5570843 Uncharacterized protein in Aedes aegypti

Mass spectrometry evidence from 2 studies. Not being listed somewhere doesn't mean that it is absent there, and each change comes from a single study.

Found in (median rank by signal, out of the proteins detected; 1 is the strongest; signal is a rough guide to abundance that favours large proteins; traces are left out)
• testis (Aedes aegypti with Wolbachia pipientis) [no. 370 of 2400 (1 study)]
• Aag-2 cells (Aedes aegypti with Chikungunya virus) [no. 600 of 1300 (1 study)]
• Aag-2 cells [no. 660 of 1400 (1 study)]

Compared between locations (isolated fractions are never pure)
• Aedes aegypti | early embryo vs testis | quantified only in testis (n=3)